Title: Trypanosoma cruzi Nucleoporin (Tc00.1047053504147.330)

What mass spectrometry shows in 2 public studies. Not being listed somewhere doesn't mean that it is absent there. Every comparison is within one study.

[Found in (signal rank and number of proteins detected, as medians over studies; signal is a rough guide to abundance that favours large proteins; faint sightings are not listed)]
• epimastigotes: rank 1700 of 7500 (1 study)
• amastigotes: rank 1500 of 4700 (1 study)
• trypomastigotes: rank 1800 of 3400 (1 study)
• cultured cells: rank 2200 of 3200 (1 study)

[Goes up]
• Trypanosoma cruzi Sylvio X10 metacyclic trypomastigotes purified from culture vs Trypanosoma cruzi Sylvio X10 epimastigotes from axenic culture; metacyclic trypomastigotes vs epimastigotes: 1.5x (n=4)